# pkz Protein kinase-containing Z-DNA-binding domains in Danio rerio [Q5NE14]

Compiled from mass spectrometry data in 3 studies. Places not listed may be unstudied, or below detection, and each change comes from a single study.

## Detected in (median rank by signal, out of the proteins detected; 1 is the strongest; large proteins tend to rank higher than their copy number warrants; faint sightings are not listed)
sperm — rank 3100 of 4700 (1 study)
atrium — rank 3400 of 5300 (1 study)
ventricle — rank 3400 of 5000 (1 study)
PAC2 cells — rank 3800 of 6400 (1 study)

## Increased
zebrafish PAC2 embryonic cell line cultured cells | day 14 (stationary phase) vs day 8 (exponential phase) | 1.8-fold (n=4)
zebrafish PAC2 embryonic cell line cultured cells | day 28 (late stationary phase) vs day 4 (early exponential phase) | 1.5-fold (n=3)